HNRNPD, Heteroous nuclear ribonucleoprotein D, Gallus gallus [A0A8V0XIC8]

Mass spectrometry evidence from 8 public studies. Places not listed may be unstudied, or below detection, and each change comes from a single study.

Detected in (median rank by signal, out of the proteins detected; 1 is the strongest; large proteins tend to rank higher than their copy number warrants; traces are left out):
- chondrogenic micromass culture [#180 of 5900 (1 study)]
- brain [#450 of 6300 (1 study)]
- bursa of Fabricius (Gallus gallus with Reticuloendotheliosis virus) [#690 of 5600 (1 study)]
- DT40 cells [#1200 of 5100 (2 studies, 920 to 1400)]
- midbrain [#1800 of 5800 (1 study)]
- liver [#2200 of 5300 (1 study)]

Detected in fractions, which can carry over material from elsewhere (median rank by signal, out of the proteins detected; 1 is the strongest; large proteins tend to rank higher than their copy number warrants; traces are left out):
- DT40 cells, chromatin [#450 of 4200 (1 study)]

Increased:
- chondrogenic micromass cultures from chicken embryonic limb bud chondroprogenitor cells | day 6 vs day 1 of chondrogenic culture | 1.7x (n=3)

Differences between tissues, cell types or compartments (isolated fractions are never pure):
- Gallus gallus embryo cells | migrasomes (collagen) vs cell body | 2.4x lower (n=3)